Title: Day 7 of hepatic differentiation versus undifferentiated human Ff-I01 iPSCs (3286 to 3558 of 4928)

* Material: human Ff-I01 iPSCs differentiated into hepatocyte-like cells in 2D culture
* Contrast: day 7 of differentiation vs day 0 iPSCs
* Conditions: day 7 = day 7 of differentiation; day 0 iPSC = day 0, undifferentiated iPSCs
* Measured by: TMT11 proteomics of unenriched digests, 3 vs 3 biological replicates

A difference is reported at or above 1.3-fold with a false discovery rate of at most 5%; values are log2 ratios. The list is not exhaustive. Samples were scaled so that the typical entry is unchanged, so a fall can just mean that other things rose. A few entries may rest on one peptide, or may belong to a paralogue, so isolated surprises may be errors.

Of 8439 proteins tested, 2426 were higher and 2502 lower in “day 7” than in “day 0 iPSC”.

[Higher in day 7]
symbol,name,log2_fold_change,replicates_agreeing
RCN1,Reticulocalbin-1,+0.8,3/3
SPR,Sepiapterin reductase,+0.8,3/3
CDK5,Cyclin-dependent kinase 5,+0.8,3/3
FGD6,"FYVE, RhoGEF and PH domain-containing protein 6",+0.8,3/3
FAIM,Fas apoptotic inhibitory molecule 1,+0.8,3/3
MYO1C,Unconventional myosin-Ic,+0.8,3/3
NGDN,Neuroguidin,+0.8,3/3
MPHOSPH6,M-phase phosphoprotein 6,+0.8,3/3
VMP1,Vacuole membrane protein 1,+0.8,3/3
TTYH3,Protein tweety homolog 3,+0.8,3/3
PTPN21,Tyrosine-protein phosphatase non-receptor type 21,+0.8,3/3
EDEM2,"alpha-1,2-Mannosidase",+0.8,3/3
ARHGAP23,Rho GTPase-activating protein 23,+0.8,3/3
CNST,Consortin,+0.8,2/2
DAD1,Dolichyl-diphosphooligosaccharide--protein glycosyltransferase subunit DAD1,+0.8,3/3
PTGR1,Prostaglandin reductase 1,+0.8,3/3
SGCE,Epsilon-sarcoglycan,+0.8,3/3
FDXR,"NADPH:adrenodoxin oxidoreductase, mitochondrial",+0.8,3/3
CPSF1,Cleavage and polyadenylation specificity factor subunit 1,+0.8,3/3
TJAP1,Tight junction-associated protein 1,+0.8,3/3
GOLGA3,Golgin subfamily A member 3,+0.8,3/3
TAF13,Transcription initiation factor TFIID subunit 13,+0.8,3/3
RABL3,Rab-like protein 3,+0.8,3/3
GSE1,Genetic suppressor element 1,+0.8,3/3
TOMM70,Mitochondrial import receptor subunit TOM70,+0.8,3/3
PGAM5,"Serine/threonine-protein phosphatase PGAM5, mitochondrial",+0.8,3/3
MTIF3,"Translation initiation factor IF-3, mitochondrial",+0.8,3/3
RAB23,Ras-related protein Rab-23,+0.8,3/3
ABCC6,ATP-binding cassette sub-family C member 6,+0.8,3/3
ARVCF,Armadillo repeat protein deleted in velo-cardio-facial syndrome,+0.8,3/3
MED8,Mediator of RNA polymerase II transcription subunit 8,+0.8,3/3
EPB41L2,Band 4.1-like protein 2,+0.8,3/3
RHPN2,Rhophilin-2,+0.8,3/3
ARGLU1,Arginine and glutamate-rich protein 1,+0.8,3/3
C3,Complement C3,+0.8,3/3
ARPC5L,Actin-related protein 2/3 complex subunit 5-like protein,+0.8,3/3
MPHOSPH8,M-phase phosphoprotein 8,+0.8,3/3
MED10,Mediator of RNA polymerase II transcription subunit 10,+0.8,3/3
PDGFRA,Platelet-derived growth factor receptor alpha,+0.7,3/3
RBM6,RNA-binding protein 6,+0.7,3/3
TMEM189,Transmembrane protein 189,+0.7,3/3
DECR1,"2,4-dienoyl-CoA reductase [(3E)-enoyl-CoA-producing], mitochondrial",+0.7,3/3
ZDHHC5,Palmitoyltransferase ZDHHC5,+0.7,3/3
IDH3A,"Isocitrate dehydrogenase [NAD] subunit alpha, mitochondrial",+0.7,3/3
PCGF3,Polycomb group RING finger protein 3,+0.7,3/3
ATXN1L,Ataxin-1-like,+0.7,3/3
ZNF579,Zinc finger protein 579,+0.7,3/3
NKAP,NF-kappa-B-activating protein,+0.7,3/3
MRPL48,"39S ribosomal protein L48, mitochondrial",+0.7,3/3
RAB30,Ras-related protein Rab-30,+0.7,3/3
CORO1C,Coronin-1C,+0.7,3/3
ARHGEF2,Rho guanine nucleotide exchange factor 2,+0.7,3/3
SNW1,SNW domain-containing protein 1,+0.7,3/3
UBIAD1,UbiA prenyltransferase domain-containing protein 1,+0.7,3/3
RFFL,E3 ubiquitin-protein ligase rififylin,+0.7,3/3
KANSL2,KAT8 regulatory NSL complex subunit 2,+0.7,3/3
FBXO38,F-box only protein 38,+0.7,3/3
LRP10,Low-density lipoprotein receptor-related protein 10,+0.7,3/3
UQCRFS1,"Cytochrome b-c1 complex subunit Rieske, mitochondrial",+0.7,3/3
B3GALT6,"Beta-1,3-galactosyltransferase 6",+0.7,3/3
CLGN,Calmegin,+0.7,3/3
CANT1,Soluble calcium-activated nucleotidase 1,+0.7,3/3
WARS2,"Tryptophan--tRNA ligase, mitochondrial",+0.7,3/3
WFS1,Wolframin,+0.7,3/3
KHDRBS1,"KH domain-containing, RNA-binding, signal transduction-associated protein 1",+0.7,3/3
PIGT,GPI-anchor transamidase component PIGT,+0.7,3/3
TMEM65,Transmembrane protein 65,+0.7,3/3
DMD,Dystrophin,+0.7,3/3
CTNND1,Catenin delta-1,+0.7,3/3
RIOX1,Ribosomal oxygenase 1,+0.7,3/3
NIPBL,Nipped-B-like protein,+0.7,3/3
PAPD4,Poly(A) RNA polymerase GLD2,+0.7,3/3
HTATIP2,Protein HTATIP2,+0.7,3/3
RTKN,Rhotekin,+0.7,3/3
PGS1,"CDP-diacylglycerol--glycerol-3-phosphate 3-phosphatidyltransferase, mitochondrial",+0.7,3/3
MVB12B,Multivesicular body subunit 12B,+0.7,3/3
BRD2,Bromodomain-containing protein 2,+0.7,3/3
DLAT,"Dihydrolipoyllysine-residue acetyltransferase component of pyruvate dehydrogenase complex, mitochondrial",+0.7,3/3
DDX52,Probable ATP-dependent RNA helicase DDX52,+0.7,3/3
POFUT2,GDP-fucose protein O-fucosyltransferase 2,+0.7,3/3
SPPL3,Signal peptide peptidase-like 3,+0.7,3/3
TIMM10,Mitochondrial import inner membrane translocase subunit Tim10,+0.7,3/3
DNAJB12,DnaJ homolog subfamily B member 12,+0.7,3/3
ZBTB11,Zinc finger and BTB domain-containing protein 11,+0.7,3/3
AFF4,AF4/FMR2 family member 4,+0.7,3/3
MIEF2,Mitochondrial dynamics protein MID49,+0.7,3/3
ARMC10,Armadillo repeat-containing protein 10,+0.7,3/3
PTBP3,Polypyrimidine tract-binding protein 3,+0.7,3/3
NSMCE2,E3 SUMO-protein ligase NSE2,+0.7,3/3
TOR2A,Torsin-2A,+0.7,3/3
RALA,Ras-related protein Ral-A,+0.7,3/3
RDH13,Retinol dehydrogenase 13,+0.7,3/3
ALKBH5,RNA demethylase ALKBH5,+0.7,3/3
KGD4,Alpha-ketoglutarate dehydrogenase component 4,+0.7,3/3
MAP7D1,MAP7 domain-containing protein 1,+0.7,3/3
SLC12A9,Solute carrier family 12 member 9,+0.7,3/3
PDS5B,Sister chromatid cohesion protein PDS5 homolog B,+0.7,3/3
PCF11,Pre-mRNA cleavage complex 2 protein Pcf11,+0.7,3/3
ESRRA,Steroid hormone receptor ERR1,+0.7,3/3
DUSP11,RNA/RNP complex-1-interacting phosphatase,+0.7,3/3
CD46,Membrane cofactor protein,+0.7,3/3
TOE1,Target of EGR1 protein 1,+0.7,3/3
DHX16,Pre-mRNA-splicing factor ATP-dependent RNA helicase DHX16,+0.7,3/3
CDKAL1,Threonylcarbamoyladenosine tRNA methylthiotransferase,+0.7,3/3
H6PD,GDH/6PGL endoplasmic bifunctional protein,+0.7,3/3
DLST,"Dihydrolipoyllysine-residue succinyltransferase component of 2-oxoglutarate dehydrogenase complex, mitochondrial",+0.7,3/3
SMC5,Structural maintenance of chromosomes protein 5,+0.7,3/3
KMT2A,Histone-lysine N-methyltransferase 2A,+0.7,3/3
TCEA2,Transcription elongation factor A protein 2,+0.7,3/3
PHB2,Prohibitin-2,+0.7,3/3
ATAD3B,ATPase family AAA domain-containing protein 3B,+0.7,3/3
ATAD3A,ATPase family AAA domain-containing protein 3A,+0.7,3/3
NSMCE3,Non-structural maintenance of chromosomes element 3 homolog,+0.7,3/3
EEPD1,Endonuclease/exonuclease/phosphatase family domain-containing protein 1,+0.7,3/3
VWA1,von Willebrand factor A domain-containing protein 1,+0.7,3/3
FURIN,Furin,+0.7,3/3
TIMM44,Mitochondrial import inner membrane translocase subunit TIM44,+0.7,3/3
TMED3,Transmembrane emp24 domain-containing protein 3,+0.7,3/3
PRSS8,Prostasin,+0.7,3/3
ITFG1,T-cell immunomodulatory protein,+0.7,3/3
CTNNBL1,Beta-catenin-like protein 1,+0.7,3/3
DHRS1,Dehydrogenase/reductase SDR family member 1,+0.7,3/3
PPHLN1,Periphilin-1,+0.7,3/3
IMMT,MICOS complex subunit MIC60,+0.7,3/3
CRABP2,Cellular retinoic acid-binding protein 2,+0.7,3/3
FASTKD5,"FAST kinase domain-containing protein 5, mitochondrial",+0.7,3/3
CDC5L,Cell division cycle 5-like protein,+0.7,3/3
AGTRAP,Type-1 angiotensin II receptor-associated protein,+0.7,3/3
CNN1,Calponin-1,+0.7,3/3
ACVR1,Activin receptor type-1,+0.7,3/3
WTIP,Wilms tumor protein 1-interacting protein,+0.7,3/3
TARDBP,TAR DNA-binding protein 43,+0.7,3/3
POGLUT3,Protein O-glucosyltransferase 3,+0.7,3/3
KCTD6,BTB/POZ domain-containing protein KCTD6,+0.7,3/3
DPF3,Zinc finger protein DPF3,+0.7,3/3
SDAD1,Protein SDA1 homolog,+0.7,3/3
RAB3D,Ras-related protein Rab-3D,+0.7,3/3

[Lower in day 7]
symbol,protein,log2_fold_change,replicates_agreeing
PHKB,Phosphorylase b kinase regulatory subunit beta,-0.8,3/3
TUT1,Speckle targeted PIP5K1A-regulated poly(A) polymerase,-0.8,3/3
SH3D19,SH3 domain-containing protein 19,-0.8,3/3
GCLC,Glutamate--cysteine ligase catalytic subunit,-0.8,3/3
PRRC2C,Protein PRRC2C,-0.8,3/3
MICAL1,[F-actin]-monooxygenase MICAL1,-0.8,3/3
ELP6,Elongator complex protein 6,-0.8,3/3
KATNAL1,Katanin p60 ATPase-containing subunit A-like 1,-0.8,3/3
DNAJC7,DnaJ homolog subfamily C member 7,-0.8,3/3
NIT2,Omega-amidase NIT2,-0.8,3/3
KLHDC3,Kelch domain-containing protein 3,-0.8,3/3
SERGEF,Secretion-regulating guanine nucleotide exchange factor,-0.8,3/3
RNF220,E3 ubiquitin-protein ligase RNF220,-0.8,3/3
NHEJ1,Non-homologous end-joining factor 1,-0.8,3/3
EIF3L,Eukaryotic translation initiation factor 3 subunit L,-0.8,3/3
SPECC1L,Cytospin-A,-0.8,3/3
CKAP2L,Cytoskeleton-associated protein 2-like,-0.8,2/2
ACTN1,Alpha-actinin-1,-0.8,3/3
BLM,Bloom syndrome protein,-0.8,3/3
SARDH,"Sarcosine dehydrogenase, mitochondrial",-0.8,3/3
NARS1,"Asparagine--tRNA ligase, cytoplasmic",-0.8,3/3
LAGE3,EKC/KEOPS complex subunit LAGE3,-0.8,3/3
AKAP1,"A-kinase anchor protein 1, mitochondrial",-0.8,3/3
ABHD14B,Alpha/beta hydrolase domain-containing protein 14B,-0.8,3/3
GDPGP1,GDP-D-glucose phosphorylase 1,-0.8,3/3
PHAX,Phosphorylated adapter RNA export protein,-0.8,3/3
CNOT3,CCR4-NOT transcription complex subunit 3,-0.8,3/3
DCTD,Deoxycytidylate deaminase,-0.8,3/3
SNX17,Sorting nexin-17,-0.8,3/3
ANKS1A,Ankyrin repeat and SAM domain-containing protein 1A,-0.8,3/3
OXSR1,Serine/threonine-protein kinase OSR1,-0.8,3/3
DNAJC9,DnaJ homolog subfamily C member 9,-0.8,3/3
CCDC43,Coiled-coil domain-containing protein 43,-0.8,3/3
FAF1,FAS-associated factor 1,-0.8,3/3
POMP,Proteasome maturation protein,-0.8,3/3
UBE2Z,Ubiquitin-conjugating enzyme E2 Z,-0.8,3/3
UBE2V2,Ubiquitin-conjugating enzyme E2 variant 2,-0.8,3/3
HECTD1,E3 ubiquitin-protein ligase HECTD1,-0.8,3/3
IFT122,Intraflagellar transport protein 122 homolog,-0.8,3/3
NPEPPS,Puromycin-sensitive aminopeptidase,-0.8,3/3
NHS,Actin remodeling regulator NHS,-0.8,3/3
PGGT1B,Geranylgeranyl transferase type-1 subunit beta,-0.8,3/3
SNF8,Vacuolar-sorting protein SNF8,-0.8,3/3
PITHD1,PITH domain-containing protein 1,-0.8,3/3
DRAP1,Dr1-associated corepressor,-0.8,3/3
LRRC47,Leucine-rich repeat-containing protein 47,-0.8,3/3
GEMIN5,Gem-associated protein 5,-0.8,3/3
FAM193B,Protein FAM193B,-0.8,3/3
CNOT1,CCR4-NOT transcription complex subunit 1,-0.8,3/3
GOLPH3L,Golgi phosphoprotein 3-like,-0.8,3/3
HSPH1,Heat shock protein 105 kDa,-0.8,3/3
HECTD4,Probable E3 ubiquitin-protein ligase HECTD4,-0.8,3/3
PSMD5,26S proteasome non-ATPase regulatory subunit 5,-0.8,3/3
PPP1R7,Protein phosphatase 1 regulatory subunit 7,-0.8,3/3
SGTB,Small glutamine-rich tetratricopeptide repeat-containing protein beta,-0.8,3/3
MYCN,N-myc proto-oncogene protein,-0.8,3/3
HMGB1,High mobility group protein B1,-0.8,3/3
RIOK2,Serine/threonine-protein kinase RIO2,-0.8,3/3
EIF5,Eukaryotic translation initiation factor 5,-0.8,3/3
DOCK4,Dedicator of cytokinesis protein 4,-0.8,3/3
UBR1,E3 ubiquitin-protein ligase UBR1,-0.8,3/3
TRAPPC2L,Trafficking protein particle complex subunit 2-like protein,-0.8,3/3
PACS2,Phosphofurin acidic cluster sorting protein 2,-0.8,3/3
ALMS1,Alstrom syndrome protein 1,-0.8,3/3
RPLP0,Large ribosomal subunit protein uL10,-0.8,3/3
SUB1,Activated RNA polymerase II transcriptional coactivator p15,-0.8,3/3
ATG4B,Cysteine protease ATG4B,-0.8,3/3
UBA3,NEDD8-activating enzyme E1 catalytic subunit,-0.8,3/3
DHX36,ATP-dependent RNA helicase DHX36,-0.8,3/3
FRMD4A,FERM domain-containing protein 4A,-0.8,3/3
TRIM25,E3 ubiquitin/ISG15 ligase TRIM25,-0.8,3/3
RPA3,Replication protein A 14 kDa subunit,-0.8,3/3
COMMD1,COMM domain-containing protein 1,-0.8,3/3
CPNE2,Copine-2,-0.8,3/3
CHD1L,Chromodomain-helicase-DNA-binding protein 1-like,-0.8,3/3
WDR1,WD repeat-containing protein 1,-0.8,3/3
RIF1,Telomere-associated protein RIF1,-0.8,3/3
PFDN2,Prefoldin subunit 2,-0.8,3/3
RAB3C,Ras-related protein Rab-3C,-0.8,3/3
DRG1,Developmentally-regulated GTP-binding protein 1,-0.8,3/3
DTYMK,Thymidylate kinase,-0.8,3/3
VGLL4,Transcription cofactor vestigial-like protein 4,-0.8,3/3
PHC1,Polyhomeotic-like protein 1,-0.8,3/3
SAV1,Protein salvador homolog 1,-0.8,3/3
PPCDC,Phosphopantothenoylcysteine decarboxylase,-0.8,3/3
WASHC5,WASH complex subunit 5,-0.8,3/3
MMS22L,Protein MMS22-like,-0.8,3/3
DST,Dystonin,-0.8,3/3
FTO,Alpha-ketoglutarate-dependent dioxygenase FTO,-0.8,3/3
WWC3,Protein WWC3,-0.8,3/3
VPS36,Vacuolar protein-sorting-associated protein 36,-0.7,3/3
VPS25,Vacuolar protein-sorting-associated protein 25,-0.7,3/3
TBC1D13,TBC1 domain family member 13,-0.7,3/3
EIF3H,Eukaryotic translation initiation factor 3 subunit H,-0.7,3/3
UBXN6,UBX domain-containing protein 6,-0.7,3/3
ORC6,Origin recognition complex subunit 6,-0.7,3/3
CNOT6,CCR4-NOT transcription complex subunit 6,-0.7,3/3
SHARPIN,Sharpin,-0.7,3/3
ISOC1,Isochorismatase domain-containing protein 1,-0.7,3/3
TPX2,Targeting protein for Xklp2,-0.7,3/3
LDHA,L-lactate dehydrogenase A chain,-0.7,3/3
R3HDM2,R3H domain-containing protein 2,-0.7,3/3
VRTN,Vertnin,-0.7,3/3
NME4,Nucleoside diphosphate kinase,-0.7,3/3
SH3BGRL3,SH3 domain-binding glutamic acid-rich-like protein 3,-0.7,3/3
RB1CC1,RB1-inducible coiled-coil protein 1,-0.7,3/3
TNRC6B,Trinucleotide repeat-containing gene 6B protein,-0.7,3/3
CLYBL,"Citramalyl-CoA lyase, mitochondrial",-0.7,3/3
C15orf40,UPF0235 protein C15orf40,-0.7,3/3
ITGA6,Integrin alpha-6,-0.7,3/3
TUBB4A,Tubulin beta-4A chain,-0.7,3/3
KBTBD2,Kelch repeat and BTB domain-containing protein 2,-0.7,3/3
GGACT,Gamma-glutamylaminecyclotransferase,-0.7,3/3
WEE1,Wee1-like protein kinase,-0.7,3/3
PTMA,Prothymosin alpha,-0.7,3/3
CCT5,T-complex protein 1 subunit epsilon,-0.7,3/3
G3BP1,Ras GTPase-activating protein-binding protein 1,-0.7,3/3
DDX20,Probable ATP-dependent RNA helicase DDX20,-0.7,3/3
CIAO1,Probable cytosolic iron-sulfur protein assembly protein CIAO1,-0.7,3/3
IFT172,Intraflagellar transport protein 172 homolog,-0.7,3/3
TUBA1C,Tubulin alpha-1C chain,-0.7,3/3
ANAPC16,Anaphase-promoting complex subunit 16,-0.7,3/3
N4BP2,NEDD4-binding protein 2,-0.7,3/3
GAB1,GRB2-associated-binding protein 1,-0.7,3/3
ARHGAP17,Rho GTPase-activating protein 17,-0.7,3/3
PAK2,Serine/threonine-protein kinase PAK 2,-0.7,3/3
NFATC2IP,NFATC2-interacting protein,-0.7,3/3
ELMO2,Engulfment and cell motility protein 2,-0.7,3/3
IKBKG,NF-kappa-B essential modulator,-0.7,3/3
SPDL1,Protein Spindly,-0.7,3/3
DDX28,Probable ATP-dependent RNA helicase DDX28,-0.7,3/3
NDE1,Nuclear distribution protein nudE homolog 1,-0.7,3/3
STK24,Serine/threonine-protein kinase 24,-0.7,3/3
EIF2B1,Translation initiation factor eIF2B subunit alpha,-0.7,3/3
BICD1,Protein bicaudal D homolog 1,-0.7,3/3
MGME1,Mitochondrial genome maintenance exonuclease 1,-0.7,3/3